## Immunoglobulin heavy variable 1-8 (IGHV1-8), Homo sapiens [P0DP01]

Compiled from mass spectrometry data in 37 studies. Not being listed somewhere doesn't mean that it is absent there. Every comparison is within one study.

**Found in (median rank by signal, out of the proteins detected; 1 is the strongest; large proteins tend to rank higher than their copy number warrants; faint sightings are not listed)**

- follicular fluid; no. 74 of 980 (1 study)
- lymph; no. 120 of 250 (1 study)
- dermal interstitial fluid; no. 210 of 480 (1 study)
- blood plasma; no. 230 of 440 (18 studies, middle half 200 to 300)
- blood serum; no. 240 of 450 (6 studies, 210 to 280)
- tear fluid; no. 730 of 2700 (4 studies, 110 to 1300)
- feces; no. 380 of 610 (1 study)
- urine; no. 1300 of 2000 (1 study)
- kidney tubules; no. 2200 of 5000 (1 study)

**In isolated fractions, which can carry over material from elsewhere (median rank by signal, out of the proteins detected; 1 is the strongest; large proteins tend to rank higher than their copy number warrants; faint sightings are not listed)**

- blood plasma, depleted of abundant proteins; no. 610 of 2200 (1 study)

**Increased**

- reconditioning with whole blood vs decellularized [tissue-engineered human veins]: 2.9-fold (n=15)

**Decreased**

- 23 h after inhaled allergen challenge vs baseline [blood plasma of adults with allergic asthma]: 1.6-fold (n=30)